## Arabidopsis thaliana Cell division protein FtsZ homolog 1, chloroplastic (FTSZ1)

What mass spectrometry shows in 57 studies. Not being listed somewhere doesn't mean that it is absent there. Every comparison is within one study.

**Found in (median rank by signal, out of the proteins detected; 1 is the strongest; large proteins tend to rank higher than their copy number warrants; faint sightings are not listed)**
- cell suspension culture  no. 1100 of 4800 (1 study)
- leaf  no. 830 of 2500 (13 studies, middle half 670 to 1100)
- seedling  no. 1000 of 3900 (20 studies, middle half 900 to 1300)
- shoot  no. 1300 of 4400 (5 studies, 83 to 1500)
- rosette  no. 1300 of 3800 (3 studies, 690 to 1400)
- whole plant  no. 1500 of 4600 (5 studies, 950 to 2100)
- seed  no. 2300 of 7800 (1 study)
- seedling (Arabidopsis thaliana with Actinacidiphila cocklensis)  no. 1500 of 2400 (1 study)
- cultured cells  no. 1900 of 3500 (3 studies, 910 to 2100)
- leaf epidermis (Arabidopsis thaliana with Fusarium graminearum)  no. 1900 of 3600 (1 study)
- root  no. 3600 of 7600 (3 studies, 2700 to 4500)

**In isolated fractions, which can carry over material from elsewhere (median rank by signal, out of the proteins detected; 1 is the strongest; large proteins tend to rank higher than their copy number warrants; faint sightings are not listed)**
- cell suspension culture, soluble fraction  no. 1100 of 6000 (1 study)
- chloroplasts  no. 1000 of 3700 (1 study)

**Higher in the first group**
- pNHP1 line vs wild type — leaves of 28-day-old Arabidopsis thaliana plants — 2.3× (n=3)
- pNHP2 line vs wild type — leaves of 28-day-old Arabidopsis thaliana plants — 2.4× (n=3)
- 72 h vs 48 h after imbibition — seeds of Arabidopsis thaliana Col-0 — 3.4× (n=3)
- 24 h white light vs 0 h (etiolated) — whole seedlings of Arabidopsis thaliana Col-0 grown 3 days in the dark — 2.1× (n=3)
- 48 h white light vs 0 h (etiolated) — whole seedlings of Arabidopsis thaliana Col-0 grown 3 days in the dark — 2.6× (n=3)
- 72 h white light vs 0 h (etiolated) — whole seedlings of Arabidopsis thaliana Col-0 grown 3 days in the dark — 2.7× (n=3)
- 96 h white light vs 0 h (etiolated) — whole seedlings of Arabidopsis thaliana Col-0 grown 3 days in the dark — 3.5× (n=3)
- rof1 rof2 double mutant vs wild type, both at 22 °C — rof1 rof2 double mutant Arabidopsis thaliana seedlings vs wild-type Arabidopsis thaliana seedlings — 1.5× (n=3)

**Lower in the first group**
- simultaneous copper and iron deficiency vs control — rosette leaves of hydroponically grown Arabidopsis thaliana Col-0 plants — 1.7× (n=4)
- Cvi-0 vs Col-0, imbibed seeds, polysomal fraction — seeds of Arabidopsis thaliana accession Cvi-0 vs seeds of Arabidopsis thaliana accession Col-0 — 2.3× (n=3)
- lincomycin vs untreated, in Col-0 — 6-day-old Arabidopsis thaliana Col-0 seedlings — 3× (n=3)
- lincomycin vs untreated, in gun1-102 mutant — 6-day-old Arabidopsis thaliana gun1-102 mutant seedlings — 2.4× (n=3)
- nitrogen starvation vs control with nitrogen, in atg5 knockout — Arabidopsis thaliana plants — 1.6× (n=4)

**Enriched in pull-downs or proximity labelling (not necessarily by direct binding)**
- SWP73B-YFP pull-down vs YFP-only control — anti-GFP pull-downs from three-week-old Arabidopsis thaliana plants — quantified only in SWP73B bait (n=6)
- SWP73A-YFP pull-down vs YFP-only control — anti-GFP pull-downs from three-week-old Arabidopsis thaliana plants — 4.9× (n=6)
- SWI3D-YFP pull-down vs YFP-only control — anti-GFP pull-downs from three-week-old Arabidopsis thaliana plants — quantified only in SWI3D bait (n=3)